== Uncharacterized protein (C4B63_22g77), Trypanosoma cruzi ==

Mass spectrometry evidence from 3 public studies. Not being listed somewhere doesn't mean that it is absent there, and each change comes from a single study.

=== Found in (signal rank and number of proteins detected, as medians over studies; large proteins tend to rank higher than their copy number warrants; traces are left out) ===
• cultured cells  no. 880 of 3200 (1 study)
• cultured cells (Trypanosoma cruzi with Rattus norvegicus)  no. 1500 of 3100 (1 study)

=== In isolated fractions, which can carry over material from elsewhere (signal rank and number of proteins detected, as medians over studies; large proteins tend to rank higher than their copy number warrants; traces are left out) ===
• cultured cells, soluble fraction  no. 140 of 2000 (1 study)

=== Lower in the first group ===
• metacyclic trypomastigotes vs epimastigotes, in Trypanosoma cruzi Sylvio X10 metacyclic trypomastigotes purified from culture vs Trypanosoma cruzi Sylvio X10 epimastigotes from axenic culture: 3.8x (n=4)
• amastigotes vs epimastigotes, in Trypanosoma cruzi Sylvio X10 amastigotes purified from infected H9-C2 cardiomyocyte cultures vs Trypanosoma cruzi Sylvio X10 epimastigotes from axenic culture: 2.3x (n=4)
• cell-derived trypomastigotes vs epimastigotes, in Trypanosoma cruzi Sylvio X10 cell culture-derived trypomastigotes from infected H9-C2 cardiomyocyte cultures vs Trypanosoma cruzi Sylvio X10 epimastigotes from axenic culture: 4.4x (n=4)

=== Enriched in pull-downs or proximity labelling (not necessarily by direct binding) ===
• anti-eIF4E4 IP vs control IgG IP, nutritional stress, in immunoprecipitates from Trypanosoma cruzi Dm28c epimastigote lysates: quantified only in eIF4E4 stress (n=2)